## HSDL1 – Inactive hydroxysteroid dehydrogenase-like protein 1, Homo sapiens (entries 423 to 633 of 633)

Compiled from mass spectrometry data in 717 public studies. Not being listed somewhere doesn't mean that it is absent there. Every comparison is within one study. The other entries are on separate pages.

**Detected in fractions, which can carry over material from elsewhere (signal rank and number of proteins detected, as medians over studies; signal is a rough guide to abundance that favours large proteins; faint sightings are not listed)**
- HCT116 cells, membranes [rank 620 of 2400 (1 study)]
- HEK293 cells, mitochondria [rank 1200 of 7000 (2 studies, 680 to 1700)]
- HCT116 cells, nucleus [rank 1000 of 4700 (1 study)]
- HEK293F cells, microsomes [rank 890 of 3500 (1 study)]
- fetal cortex cerebroids, soluble ECM fraction [rank 830 of 2800 (1 study)]
- iPSC-derived cortical neurons, insoluble fraction [rank 900 of 3200 (1 study)]
- retinal pigment epithelium, mitochondria-enriched fraction [rank 1100 of 4100 (1 study)]
- neuroblastoma xenograft, plasma membrane [rank 1300 of 4400 (1 study)]
- cerebral cortex, synaptoneurosomes [rank 1500 of 5400 (1 study)]
- IMR-90 cells, insoluble fraction [rank 1800 of 7300 (1 study)]
- iPSC-derived cardiac fibroblast matrix, decellularized extracellular matrix [rank 1600 of 5700 (1 study)]
- IMR-90 cells, soluble fraction [rank 1800 of 7100 (1 study)]
- spinal cord, synaptoneurosomes [rank 1600 of 5500 (1 study)]
- angular gyrus, sarkosyl-insoluble fraction [rank 2000 of 7500 (1 study)]
- glioblastoma cells, mitochondria-associated membranes [rank 2100 of 7500 (1 study)]

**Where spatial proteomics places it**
- mitochondrion [U2OS cells, NCI-H1568 cells, NCI-H1975 cells, NCI-H2009 cells, NCI-H727 cells, Flp-In 293 cells, MRC-5 cells, fibroblasts, liver, HEK293 cells, SGBS adipocytes, iNeurons, iPSC-CMs, A549 cells]

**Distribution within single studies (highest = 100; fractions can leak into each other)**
- biliary tract cancer cell lines 100, central nervous system cancer cell lines 88, lung cancer cell lines 77, thyroid cancer cells 74, down to esophagus cancer cell lines 39
- MCF7 cells 100, LCC2 cells 93, HCC70 cells 52, BT-549 cells 44, down to SK-BR-3 cells 33
- MCF7 cells 100, T47D cells 89, SUM149PT cells 65, HCC1419 cells 50, down to HCC38 cells 30
- cortical neurons 100, neural progenitor cells 10, induced pluripotent stem cells 9
- embryoid bodies 100, embryonic stem cells 59, foreskin fibroblasts 51
- TOM-1 cells cell surface 100, BEL-1 cells cell surface 80, RS4;11 cells cell surface 77, KOPN-8 cells cell surface 66, down to EBV B lymphoblastoid cells cell surface 24
- SK-MEL-1 cells 100, SH-4 cells 31, G-361 cells 25, SK-MEL-3 cells 12, down to RPMI-7951 cells 7
- COG-LL-355h cells 100, COG-LL-317 cells 98, MOLT-14 cells 85, MOLT-3 cells 76, down to COG-LL-356h cells 23
- TT cells 100, COR-L24 cells 58, KYSE-270 cells 48, SU.86.86 cells 47
- Jurkat cells 100, HEK293T cells 55, SK-N-AS cells 30, CAL-33 cells 20
- HepG2 cells 100, SNU-182 cells 55, Huh7 cells 54, PH5CH hepatocytes 42, down to Hep3B cells 14
- Jurkat cells 100, MCF7 cells 68, K562 cells 68, SK-MEL-2 cells 61, down to A431 cells 25
- HepG2 cells 100, SNU-182 cells 55, Huh7 cells 55, PH5CH-LTm cells 42, down to Hep3B cells 14
- astrocytes 100, GIN31 cells 39, GIN28 cells 33, GIN8 cells 24
- astrocytes membranes 100, GIN28 cells membranes 40, GIN8 cells membranes 36, GIN31 cells membranes 34
- fractions of MDA-MB-231 cells: motile vesicles 100, blebbisomes 82, large extracellular vesicles 33

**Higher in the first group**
- 22Rv1 prostate cancer cells vs benign RWPE-1 cells, both in MEM — human 22Rv1 prostate cancer cells vs human RWPE-1 benign prostate epithelial cells — 1.9x (n=3)
- adrenocortical tumour vs normal adrenal tissue — adrenal gland tissue from children — 2.6x (n=32)
- day 25 vs day 0 of differentiation — human cerebral organoids derived from stem cells — 1.5x (n=4)
- day 43 vs day 0 of differentiation — human cerebral organoids derived from stem cells — 1.5x (n=4)
- day 70 vs day 0 of differentiation — human cerebral organoids derived from stem cells — 1.9x (n=4)
- day 120 vs day 0 of differentiation — human cerebral organoids derived from stem cells — 1.6x (n=4)
- doxycycline-induced EWSR1-FLI1 knockdown vs untreated — human CHLA-10 Ewing sarcoma cells with doxycycline-inducible EWSR1-FLI1 shRNA — 1.5x (n=3)
- neurons vs neural progenitor cells — cortical neurons differentiated from human induced pluripotent stem cells vs neural progenitor cells differentiated from human induced pluripotent stem cells — 7.7x (n=6)
- cortical organoids (IDMA medium) vs undifferentiated iPSCs — 10-week cortical organoids differentiated from human induced pluripotent stem cells vs human induced pluripotent stem cells (UCLiOO017-A-1 line) — 18x (n=3)
- cortical organoids (BrainPhys medium) vs undifferentiated iPSCs — 10-week cortical organoids differentiated from human induced pluripotent stem cells vs human induced pluripotent stem cells (UCLiOO017-A-1 line) — 13x (n=3)
- p62 knockdown vs control shRNA — cultured human cancer cells carrying mutant p53 R273H — 1.9x (n=2)
- p53 and p62 double knockdown vs control shRNA — cultured human cancer cells carrying mutant p53 R273H — 2.1x (n=2)
- 14 days of differentiation (PBS) vs undifferentiated — human neural stem cells differentiated in culture for 14 days vs human neural stem cells in culture — 2.7x (n=3)
- 30 days of differentiation vs undifferentiated stem cells — human neocortex-derived neuroepithelial stem cell cultures — 3.6x (n=3)
- 60 days of differentiation vs undifferentiated stem cells — human neocortex-derived neuroepithelial stem cell cultures — 3.9x (n=3)
- 90 days of differentiation vs undifferentiated stem cells — human neocortex-derived neuroepithelial stem cell cultures — 4.4x (n=3)
- 120 days of differentiation vs undifferentiated stem cells — human neocortex-derived neuroepithelial stem cell cultures — 2.3x (n=2)
- rosiglitazone vs solvent control — adipocytes differentiated in culture from stromal vascular fraction cells of human subcutaneous adipose tissue — 2.4x (n=7)
- embryoid bodies vs iPSCs — embryoid bodies differentiated from human hi12 iPSCs vs human hi12 induced pluripotent stem cells — 1.6x (n=3)
- embryoid body differentiation vs undifferentiated stem cells — embryoid bodies differentiated from human H9 embryonic stem cells vs human H9 embryonic stem cells — 1.7x (n=3)
- polychromatophilic stage vs late basophilic stage — FACS-sorted erythroid cells from in vitro differentiation of human CD34+ hematopoietic stem and progenitor cells — 2.7x (n=4)
- 5 µM FRB56 vs untreated — patient-derived GNS166 glioma stem cells cultured as adherent neural stem cell cultures — 1.6x (n=4)
- NAA35 knockout vs wild type — human HAP1 cells — 3.7x (n=4)
- gefitinib-resistant HCC827/GR vs parental HCC827 — human HCC827 lung adenocarcinoma cells — 2.2x (n=3)
- MRPS27 knockout vs wild type — human HEK293 cells — 1.6x (n=4)
- MFN2-FLAG re-expression vs MFN2 knockout — human HEK293 cells — 2.1x (n=5)
- chronic heat stress 39 °C for 4 days vs 37 °C, wild type — human HEK293T cells — 1.7x (n=3)
- venetoclax-azacitidine resistant subline vs parental — human HL-60 acute myeloid leukemia cells — 1.8x (n=4)
- sodium butyrate (0.5 mM, 5 days) vs undifferentiated — human HL-60 clone 15 cells — 1.6x (n=4)
- Torin2 (24 h) vs DMSO — human HMC3 microglial cells — 1.9x (n=3)
- miR-940 overexpression vs control pre-miR transfection — human HT-1080 fibrosarcoma cells — 4.8x (n=4)
- RSL3 vs vehicle (DMSO) — human HT-1080 fibrosarcoma cells — 1.4x (n=3)
- replicative senescent vs proliferative — NP-40-insoluble fraction of human IMR90 lung fibroblasts — 1.5x (n=4)
- Ngn2-induced neurons (18 days) vs hiPSCs — human hiPSC-derived Ngn2-induced neurons vs human hiPSCs — 5.9x (n=2)
- day 4 vs day 0 of neuronal differentiation — H9 human embryonic stem cells differentiating into induced neurons by NGN2 induction — 1.6x (n=2)
- day 6 vs day 0 of neuronal differentiation — H9 human embryonic stem cells differentiating into induced neurons by NGN2 induction — 2.1x (n=2)
- day 8 vs day 0 of neuronal differentiation — H9 human embryonic stem cells differentiating into induced neurons by NGN2 induction — 2.1x (n=2)
- day 12 vs day 0 of neuronal differentiation — H9 human embryonic stem cells differentiating into induced neurons by NGN2 induction — 2.5x (n=2)
- Torin vs untreated, in quintuple ER-phagy receptor knockout — day-12 induced neurons derived from human H9 embryonic stem cells — 1.3x (n=3)
- 9 days of differentiation vs undifferentiated iPSCs — human iPSC-derived NGN2-induced glial-free excitatory neurons (igNeurons) differentiated from iPSCs — 5x (n=3)
- day 40 neurons vs undifferentiated iPSCs — human iPSC-derived NGN2-induced glial-free excitatory neurons (igNeurons) differentiated from iPSCs — 7x (n=3)
- day 7 of neuronal induction vs undifferentiated iPSCs — human iPSC-derived cells carrying doxycycline-inducible NGN2, cultured feeder-free — 4.1x (n=3)
- day 14 of neuronal induction vs undifferentiated iPSCs — human iPSC-derived cells carrying doxycycline-inducible NGN2, cultured feeder-free — 5.6x (n=3)
- iPSC 201B7 vs parental dermal fibroblasts — human induced pluripotent stem cells 201B7 vs human dermal fibroblasts HDF1388 in culture — 2.3x (n=3)
- day 60 vs day 5 of maturation, wild type — human iPSC-derived cardiomyocytes — 4.1x (n=3)
- day 60 vs day 5 of maturation, cTnC D65A mutant — human iPSC-derived cardiomyocytes — 2.6x (n=3)
- day 7 of neuronal differentiation vs undifferentiated iPSCs — human KOLF2.1J iPSCs differentiated into neurons in culture — 4.8x (n=5)
- day 10 of neuronal differentiation vs undifferentiated iPSCs — human KOLF2.1J iPSCs differentiated into neurons in culture — 3.5x (n=5)
- day 14 of neuronal differentiation vs undifferentiated iPSCs — human KOLF2.1J iPSCs differentiated into neurons in culture — 4.1x (n=5)
- day 21 of neuronal differentiation vs undifferentiated iPSCs — human KOLF2.1J iPSCs differentiated into neurons in culture — 4.1x (n=5)
- day 28 of neuronal differentiation vs undifferentiated iPSCs — human KOLF2.1J iPSCs differentiated into neurons in culture — 3.6x (n=5)
- day 3 vs day 0 of doxycycline-induced NGN3 differentiation — human NGN3-inducible iPSC-derived neurons (NGN3m line) differentiated in culture — 1.7x (n=3)
- day 5 vs day 0 of doxycycline-induced NGN3 differentiation — human NGN3-inducible iPSC-derived neurons (NGN3m line) differentiated in culture — 5.1x (n=3)
- day 5 vs day 3 of doxycycline-induced NGN3 differentiation — human NGN3-inducible iPSC-derived neurons (NGN3m line) differentiated in culture — 2.8x (n=3)
- day 4 of differentiation vs day 0 iPSCs — human Ff-I01 iPSCs differentiated into hepatocyte-like cells in 2D culture — 1.6x (n=2)
- day 7 of differentiation vs day 0 iPSCs — human Ff-I01 iPSCs differentiated into hepatocyte-like cells in 2D culture — 2.2x (n=3)
- day 9 of differentiation vs day 0 iPSCs — human Ff-I01 iPSCs differentiated into hepatocyte-like cells in 2D culture — 2.2x (n=3)
- day 11 of differentiation vs day 0 iPSCs — human Ff-I01 iPSCs differentiated into hepatocyte-like cells in 2D culture — 1.9x (n=3); this study has 2 more such comparisons
- PMA vs untreated, in SNORD127-inactivated cells — human K562 cells with SNORD127 gene inactivated — 2x (n=3)
- PMA vs untreated, in SNORD91A-inactivated cells — human K562 cells with SNORD91A gene inactivated — 1.7x (n=4)
- imatinib vs untreated in K562 — human K562 chronic myeloid leukemia cells and their imatinib-resistant derivative ImR — 1.4x (n=4)
- differentiation day 1 (24 h) vs proliferating myoblasts (day -1) — immortalized human KM155C25 skeletal muscle satellite cells — 1.4x (n=3)
- differentiation day 2 (48 h) vs proliferating myoblasts (day -1) — immortalized human KM155C25 skeletal muscle satellite cells — 1.4x (n=3)
- differentiation day 3 (72 h) vs proliferating myoblasts (day -1) — immortalized human KM155C25 skeletal muscle satellite cells — 1.4x (n=3)
- differentiation day 4 (96 h) vs proliferating myoblasts (day -1) — immortalized human KM155C25 skeletal muscle satellite cells — 1.4x (n=3)
- hepatocellular carcinoma tumor vs adjacent non-tumor tissue — liver tissue from patients with hepatocellular carcinoma — 1.7x (n=124)
- hepatocellular carcinoma tumor vs adjacent non-tumorous liver — immune cell-depleted cell pellets (tumor, hepatocyte and stromal cells) from liver tissue of patients with hepatocellular carcinoma — 1.6x (n=29)
- MALAT1 knockdown vs negative control — human LM3 hepatocellular carcinoma cells — 3.1x (n=3)
- LNCaP prostate cancer cells vs benign RWPE-1 cells, both in MEM — human LNCaP prostate cancer cells vs human RWPE-1 benign prostate epithelial cells — 1.9x (n=3)
- day 15 of differentiation vs day 0, wild type — human LUHMES cells differentiated towards neurons in culture — 6.4x (n=3)
- STARD7 shRNA knockdown vs control shRNA — human MCF7 breast cancer cells — 2x (n=3)
- CD44 siRNA knockdown vs control — human MDA-MB-231 breast cancer cells — 1.3x (n=3)
- palbociclib (7 days) vs DMSO, in serum-containing medium — human MDA-MB-231 breast cancer cells — 1.8x (n=2)
- palbociclib (7 days) vs DMSO, serum-free medium for the last 24 h — human MDA-MB-231 breast cancer cells — 1.6x (n=3)
- differentiation time point 10 vs time point 1 — human iPSC-derived patterned motor neurons — 3.4x (n=2)
- day 21 neural stem cells vs day 0 iPSCs — 3D neural stem cell spheroids derived from human SBAD2 iPSCs by neural induction vs human SBAD2 induced pluripotent stem cells — 3.6x (n=5)
- RMC-7977 (168 h) vs DMSO — human PANC-1 pancreatic cancer cells — 1.6x (n=3)
- 5 uM brequinar (24 h) vs DMSO — human PaTu-8988T pancreatic cancer cells — 1.7x (n=3)
- PC3 prostate cancer cells vs benign RWPE-1 cells, both in MEM — human PC3 prostate cancer cells vs human RWPE-1 benign prostate epithelial cells — 1.8x (n=3)
- day 3 vs day 0 of neuronal induction, 2D culture — human ReNcell neural stem cells differentiated into neurons — 1.4x (n=2)
- day 18 vs day 0 of neuronal induction, 2D culture — human ReNcell neural stem cells differentiated into neurons — 1.5x (n=2)
- day 8 vs day 0 of neuronal induction, 3D culture — human ReNcell neural stem cells differentiated into neurons — 1.3x (n=2)
- day 18 vs day 0 of neuronal induction, 3D culture — human ReNcell neural stem cells differentiated into neurons — 1.4x (n=2)
- retinoic acid (7 days) vs vehicle — human SH-SY5Y neuroblastoma cells — 1.6x (n=3)
- differentiated vs undifferentiated, wild type — human SH-SY5Y neuroblastoma cells — 1.8x (n=3)
- retinoic acid in 10% FBS for 6 days vs undifferentiated — human SH-SY5Y neuroblastoma cells — 2.9x (n=3)
- retinoic acid then retinoic acid plus TPA in 10% FBS for 6 days vs undifferentiated — human SH-SY5Y neuroblastoma cells — 2.1x (n=3)
- retinoic acid in 3% FBS for 6 days vs undifferentiated — human SH-SY5Y neuroblastoma cells — 3x (n=3)
- retinoic acid then retinoic acid plus TPA in 3% FBS for 6 days vs undifferentiated — human SH-SY5Y neuroblastoma cells — 1.8x (n=3)
- differentiation for 10 days vs undifferentiated, wild type — human SH-SY5Y neuroblastoma cells — 1.9x (n=3)
- 4 days vs 0 min of differentiation — human pluripotent stem cells differentiating into cerebral organoids — 1.4x (n=4)
- 8 days vs 0 min of differentiation — human pluripotent stem cells differentiating into cerebral organoids — 1.5x (n=4)
- DOT1L inhibitor plus EZH2 inhibitor vs DMSO — human SU-DHL-6 diffuse large B cell lymphoma cells — 1.8x (n=4)
- MZ1-resistant vs parental — human SUM159 breast cancer cells — 1.7x (n=4)
- PMA-differentiated M0 macrophages vs undifferentiated THP-1 monocytes — PMA-differentiated human THP-1 macrophages vs human THP-1 cells — 2.3x (n=3)
- DON vs untreated — human U1 promonocytic cells latently infected with HIV-1 — 1.3x (n=3)
- DON plus prostratin vs untreated — human U1 promonocytic cells latently infected with HIV-1 — 1.4x (n=3)
- DON vs untreated — human U937 promonocytic cells — 1.5x (n=3)
- DON plus prostratin vs untreated — human U937 promonocytic cells — 1.5x (n=3)
- 1 mM glyoxal (48 h) vs untreated — primary human umbilical vein endothelial cells (HUVEC) — 1.5x (n=4)
- TA shRNA knockdown vs no knockdown, both with doxycycline for 9 days — human WaGa Merkel cell carcinoma cells — 1.7x (n=3)

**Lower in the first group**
- EBV infection (2 days) vs uninfected — primary B cells isolated from human peripheral blood and cultured — 1.4x (n=3)
- EBV infection (4 days) vs uninfected — primary B cells isolated from human peripheral blood and cultured — 2.7x (n=3)
- EBV infection (7 days) vs uninfected — primary B cells isolated from human peripheral blood and cultured — 3.2x (n=3)
- EBV infection (14 days) vs uninfected — primary B cells isolated from human peripheral blood and cultured — 2.8x (n=3)
- EBV infection (28 days) vs uninfected — primary B cells isolated from human peripheral blood and cultured — 2.8x (n=3)
- RS-35d (20 µM, 24 h) vs DMSO vehicle — human BxPC-3 pancreatic ductal adenocarcinoma cells — 3.3x (n=3)
- hESC-macrophage engraftment vs no macrophages, day 3 — engineered cardiac microtissues from human embryonic stem cell-derived cardiomyocytes and fibroblasts — 2x (n=7)
- schizophrenia patient-derived vs healthy control-derived — cerebral organoids (35-40 days in vitro) differentiated from human induced pluripotent stem cells — 1.4x (n=8)
- BRG1 knockout after 8 months vs early time point — human HCT116 colorectal cancer cells — 1.6x (n=2)
- HA-tagged Orf9b expression vs mock, in wild-type cells — human HEK293 cells grown on galactose medium — 1.8x (n=4)
- HA-tagged Orf9b expression vs mock, in TOM70 knockdown cells — human HEK293 cells grown on galactose medium — 1.6x (n=4)
- MFN2 knockout vs wild type — human HEK293 cells — 2.4x (n=5)
- COX6B1 knockout vs wild type — human HEK293 cells — 1.5x (n=3)
- ATP5F1B knockout vs wild type — human HEK293 cells — 1.5x (n=3)
- 25 µM mitragynine (24 h) vs DMSO vehicle — human HT-29 colorectal adenocarcinoma cells — 2x (n=5)
- 50 µM mitragynine (24 h) vs DMSO vehicle — human HT-29 colorectal adenocarcinoma cells — 2.4x (n=5)
- passage 0 vs day 17 of differentiation — human induced pluripotent stem cells differentiated into keratinocytes in culture — 1.8x (n=5)
- basal-out suspension culture vs Matrigel culture, both in differentiation medium for 6 days — human jejunal enteroids derived from adult stem cells — 1.9x (n=4)
- chronic BRAF-inhibitor resistant vs parental, both DMSO-treated — human K029A melanoma cells — 4.3x (n=3)
- day 34 vs day 22 of differentiation — kidney organoids differentiated from human induced pluripotent stem cells — 1.6x (n=3)
- HFrEF without right ventricular dysfunction vs non-failing donor hearts — left ventricular myocardium of human hearts — 1.5x (n=10)
- HFrEF with right ventricular dysfunction vs non-failing donor hearts — left ventricular myocardium of human hearts — 1.5x (n=10)
- tamoxifen-resistant (TAMR) vs parental, both serum-starved and unstimulated — human MCF7 breast cancer cells — 1.6x (n=3)
- long-term zinc treatment vs untreated — human PC-3 prostate cancer cells — 1.5x (n=3)
- STAU1 knockdown vs control — human RD embryonal rhabdomyosarcoma cells — 1.6x (n=3)
- 48 h after enzymatic dissociation vs undissociated monolayer — human induced pluripotent stem cell-derived retinal pigment epithelium monolayers — 1.4x (n=3)
- West Nile virus infection vs mock — human SK-N-SH neuroblastoma cells — 2.2x (n=3)
- temozolomide for 6 days vs untreated — human U251 glioblastoma cells under continuous temozolomide treatment — 1.7x (n=5)
- CPSF6 knockdown vs non-silencing control, both at 37 °C — human U-2 OS osteosarcoma cells — 2.8x (n=4)
- CPSF6 knockdown vs non-silencing control, both at 32 °C — human U-2 OS osteosarcoma cells — 3.1x (n=4)
- CPSF6 knockdown vs non-silencing control, both at 39 °C — human U-2 OS osteosarcoma cells — 2.2x (n=4)
- reconditioning with whole blood vs decellularized — tissue-engineered human veins — 1.4x (n=15)

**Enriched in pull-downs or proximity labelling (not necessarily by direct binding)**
- FLAG-PLIN5 pull-down vs FLAG-β-Gal pull-down — anti-FLAG pull-downs from human AC16 cardiomyocytes — quantified only in PLIN5 wt IP (n=3)
- FLAG-PLIN5(Δ461-463) pull-down vs FLAG-β-Gal pull-down — anti-FLAG pull-downs from human AC16 cardiomyocytes — quantified only in PLIN5 Δ461-463 IP (n=3)
- COA7-Flag pull-down vs wild-type control, Triton X-100 — anti-FLAG pull-downs from human cultured cells — 6.8x (n=3)
- x-alk-TA probe with UV vs without UV — neutravidin pull-downs of clicked probe-labeled proteins from human epithelial cancer cells — 5.4x (n=4)
- BirA*-GR pull-down vs BirA* alone, both vehicle-treated — BioID streptavidin pull-downs of BirA*-GR from human Flp-In T-REx 293 cells vs streptavidin pull-downs of BirA* control from human Flp-In T-REx 293 cells — 100x (n=2)
- TOM20-miniTurbo BioID vs CPT1A-miniTurbo BioID control — streptavidin pull-downs of biotinylated proteins from human HCT116 cells expressing endogenous miniTurbo fusions — 6.2x (n=2)
- FLAG-TOM20 pull-down vs control pull-down — anti-FLAG pull-downs of mitochondria from human HEK293 Flp-In T-REx cells — 5.2x (n=4)
- GFP-NRBP1 pull-down vs wild-type cells (no GFP), untreated — anti-GFP pull-downs from human HEK293 cells — 2.5x (n=5, technical repeats)
- ZDHHC20(Y181G) vs wild-type ZDHHC20, both labelled with 18-Bz probe — probe-labelled, click-enriched proteins from human HEK293T cells overexpressing ZDHHC20 — 4.6x (n=4)
- ZDHHC7(L57G) vs wild-type ZDHHC7, both labelled with 20-Bz probe — probe-labelled, click-enriched proteins from human HEK293T cells overexpressing ZDHHC7 — 2x (n=4)
- FAM134B BiCAP pull-down vs control vector pull-down — anti-GFP BiCAP pull-downs from human HEK293T cells co-expressing V1 and V2 constructs — 2.1x (n=3)
- TOMM22-FLAG pull-down vs empty vector control — anti-FLAG pull-downs from mitochondria of human HEK293T cells — 4.3x (n=3)
- TOMM22-FLAG pull-down vs empty vector pull-down — anti-FLAG pull-downs from mitochondria of human HEK293T cells — 7.6x (n=4)
- TOMM22-FLAG pull-down vs empty vector pull-down, both after tBu-PhoX crosslinking — anti-FLAG pull-downs from mitochondria of human HEK293T cells — 25x (n=5)
- NUDT5 Y74F-3xFlag pull-down vs untagged control pull-down — anti-FLAG pull-downs from human HEK293T cells — 3.7x (n=3, technical repeats)
- AFG3L2-His pull-down vs cells without His-tagged bait — anti-His pull-downs from human HEK293T Flp-In T-REx cells after DSP cross-linking and digitonin lysis — 3x (n=4)
- AFG3L2 E408Q-His pull-down vs cells without His-tagged bait — anti-His pull-downs from human HEK293T Flp-In T-REx cells after DSP cross-linking and digitonin lysis — 2.4x (n=4)
- WEL028 (1 µM, 48 h) probe pull-down vs DMSO vehicle, FES S700C knock-in — WEL028 probe streptavidin pull-downs from human HL-60 cells differentiated towards macrophages with PMA (16 nM, 48 h) — quantified only in S700C WEL028 (n=3)
- STA-181 probe vs DMSO — avidin pull-downs of clicked proteomes from human MCF7 breast cancer cells — quantified only in MCF7 probe (n=4)
- probe 2 vs Navtemadlin alone without probe — streptavidin-enriched proteins from human SJSA-1 cells photo-crosslinked with clickable probes — quantified only in Probe 2 (n=4)
- OP-1 probe (10 µM) vs null probe (20 µM) — biotin-azide Neutravidin pull-downs of photo-crosslinked probe-labelled proteins from human SJSA-1 cells — 2.9x (n=4)
- PP-2 probe (5 µM) vs null probe (20 µM) — biotin-azide Neutravidin pull-downs of photo-crosslinked probe-labelled proteins from human SJSA-1 cells — 2.6x (n=4)
- OB-b3 probe vs parent compound OB-b alone — streptavidin-type (NeutrAvidin) enrichment of probe-labelled proteins from human SJSA-1 cells — quantified only in probe (n=4)
- YFP-PML pull-down vs wild-type control pull-down, both untreated — anti-GFP nanobody pull-downs from nuclear extracts of human U2OS cells — 2.8x (n=4)
- YFP-PML pull-down vs wild-type control pull-down, both treated with 1 uM arsenic for 2 h — anti-GFP nanobody pull-downs from nuclear extracts of human U2OS cells — 2.8x (n=4)
- GFP-VPS4a pull-down vs GFP control pull-down — anti-GFP pull-downs from human U2OS cells — quantified only in VPS4a bait (n=3)
- APEX2-ULK1-K46I vs APEX2 alone, both tethered to mitochondria — APEX2 proximity-labelling streptavidin pull-downs from human U2OS Flp-In T-REx cells expressing mitochondria-anchored FRB-FIS1 — 4.7x (n=3)

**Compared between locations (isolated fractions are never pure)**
- density fraction 7 (mitochondria-enriched EVs) vs fraction 4 (endo-lysosomal-enriched EVs) — extracellular vesicles isolated by density gradient from postmortem brain tissue of individuals with Alzheimer's disease — 7.3x higher (n=8)
- density fraction 8 vs fraction 1 — extracellular vesicles isolated by density gradient from postmortem brain tissue of individuals with Alzheimer's disease — 10x higher (n=5)
- membrane/organelle fraction vs cytosol, resting cells — Homo sapiens CD4+ T cells — 5.7x higher (n=3)
- cortical plate vs ventricular zone — microdissected layers of human developing neocortex — 3.8x higher (n=4, technical repeats)
- FOXJ1-positive vs FOXJ1-negative epithelium — laser-microdissected epithelial cells from human fallopian tube lesions and high-grade serous carcinoma — 2.3x higher (n=25)
- foreskin fibroblasts vs HS980 embryonic stem cells — Homo sapiens — 1.6x lower (n=3)
- HCT116 vs HCT15 cells, both with BSA vehicle — Homo sapiens — 2x higher (n=6)
- nuclear fraction vs cytoplasmic fraction — Homo sapiens HEK293F cells — 3.5x lower (n=4)
- HepG2 cells vs PH5CH hepatocytes — Homo sapiens — 2.3x higher (n=3)
- nucleus vs whole cell input — human neural stem cells — 1.8x lower (n=4)
- nucleus vs cytosol — human neural stem cells — 1.7x lower (n=4)
- hSYN1::dTomato+ neurons vs SOX2::EGFP+ progenitors at day 40 — Homo sapiens — 2x higher (n=3)
- hSYN1::dTomato+ neurons vs SOX2::EGFP+ progenitors at day 60 — Homo sapiens — 2.4x higher (n=3)
- hSYN1::dTomato+ neurons vs SOX2::EGFP+ progenitors at day 90 — Homo sapiens — 2.4x higher (n=3)
- hSYN1::dTomato+ neurons vs SOX2::EGFP+ progenitors at day 120 — Homo sapiens — 2.2x higher (n=3)
- islets vs exocrine tissue, non-pregnant — Homo sapiens — 2.4x higher (n=6)
- RKO cells vs iPSCs — Homo sapiens — 2.2x higher (n=3)
- RS4;11 B-ALL cells vs EBV B lymphoblastoid cells — Homo sapiens cell surface — 3.1x higher (n=3)
- white matter vs cortex in control brain — laser-microdissected formalin-fixed post-mortem human brain tissue — 2.4x lower (n=3)